== Arabidopsis thaliana Coenzyme Q-binding protein COQ10 START domain-containing protein (At4g01883) ==

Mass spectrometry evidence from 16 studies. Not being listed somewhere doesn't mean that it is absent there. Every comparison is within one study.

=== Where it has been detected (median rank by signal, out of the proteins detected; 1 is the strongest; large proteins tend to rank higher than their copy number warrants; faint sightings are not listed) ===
whole plant | no. 1900 of 4700 (4 studies, 1200 to 3200)
leaf | no. 1800 of 3700 (3 studies, 1700 to 2800)
seedling | no. 2200 of 4700 (5 studies, 1800 to 2900)
seedling (Arabidopsis thaliana with Actinacidiphila bryophytorum) | no. 1600 of 2400 (1 study)
seedling (Arabidopsis thaliana with Actinacidiphila cocklensis) | no. 1600 of 2400 (1 study)
shoot | no. 2300 of 4800 (2 studies, 1900 to 2700)

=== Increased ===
whole seedlings of Arabidopsis thaliana Col-0 grown 3 days in the dark; 24 h white light vs 0 h (etiolated): 1.7× (n=3)
whole seedlings of Arabidopsis thaliana Col-0 grown 3 days in the dark; 48 h white light vs 0 h (etiolated): 2.6× (n=3)
whole seedlings of Arabidopsis thaliana Col-0 grown 3 days in the dark; 72 h white light vs 0 h (etiolated): 3.9× (n=3)
whole seedlings of Arabidopsis thaliana Col-0 grown 3 days in the dark; 96 h white light vs 0 h (etiolated): 4× (n=3)
Arabidopsis thaliana plants; carbon starvation vs control with carbon, in atg7 knockout: 1.9× (n=4)

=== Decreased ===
rosettes of three-week-old Arabidopsis thaliana Col-0 plants; 20 mM H2O2 (30 min) vs water control: quantified only in control 30 min (n=5)
seedlings of Arabidopsis thaliana Col-0; 150 mM NaCl for 2 days vs untreated, in Col-0: 1.6× (n=3)
shoots of 14-day-old Arabidopsis thaliana seedlings grown on MS Gelzan plates; proUBQ10::sfGFP-MfnG (OMY-producing) vs wild type: 1.8× (n=3)
Arabidopsis thaliana Col-0 plants; nitrogen starvation vs control with nitrogen: 1.8× (n=4)
Arabidopsis thaliana plants; carbon starvation vs control with carbon, in atg8 nine-gene mutant: 1.9× (n=4)
Arabidopsis thaliana plants; nitrogen starvation vs control with nitrogen, in atg8 nine-gene mutant: 1.5× (n=4)